ada2a, Adenosine deaminase 2-A in Danio rerio [P58781]

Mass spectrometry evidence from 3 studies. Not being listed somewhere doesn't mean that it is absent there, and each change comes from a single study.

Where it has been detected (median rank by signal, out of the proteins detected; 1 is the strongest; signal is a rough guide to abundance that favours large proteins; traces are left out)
embryo [rank 3500 of 7700 (1 study)]
larva [rank 3200 of 6000 (1 study)]
PAC2 cells [rank 3400 of 6400 (1 study)]

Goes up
zebrafish PAC2 embryonic cell line cultured cells | day 14 (stationary phase) vs day 8 (exponential phase) | 1.9x (n=4)
zebrafish PAC2 embryonic cell line cultured cells | day 28 (late stationary phase) vs day 4 (early exponential phase) | 7.4x (n=3)
zebrafish PAC2 embryonic cell line cultured cells | day 18 (early stationary phase) vs day 7 (mid-exponential phase) | 3.7x (n=3)